Title: CTHT_0002530, Large ribosomal subunit protein uL3m, Chaetomium thermophilum

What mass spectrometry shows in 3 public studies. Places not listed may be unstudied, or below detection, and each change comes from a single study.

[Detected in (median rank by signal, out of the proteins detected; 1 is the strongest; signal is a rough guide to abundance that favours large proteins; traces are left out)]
- mycelium  #1400 of 3700 (1 study)
- cultured cells  #1800 of 5000 (1 study)

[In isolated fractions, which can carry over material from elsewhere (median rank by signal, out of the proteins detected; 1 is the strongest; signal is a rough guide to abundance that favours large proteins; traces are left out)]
- cultured cells, high-molecular-weight SEC fractions  #850 of 3000 (1 study)